**Phosphoglycerate kinase (LOC100348124), Oryctolagus cuniculus [G1T7Z6]**

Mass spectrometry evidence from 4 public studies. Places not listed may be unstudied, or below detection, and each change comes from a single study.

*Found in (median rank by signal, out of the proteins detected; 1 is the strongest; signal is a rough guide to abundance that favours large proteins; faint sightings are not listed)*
seminal plasma | rank 100 of 460 (1 study)
liver | rank 150 of 800 (2 studies)

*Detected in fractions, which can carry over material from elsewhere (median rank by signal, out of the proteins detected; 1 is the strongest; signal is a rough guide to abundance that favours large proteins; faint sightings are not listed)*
brain, extracellular vesicles | rank 40 of 1600 (1 study)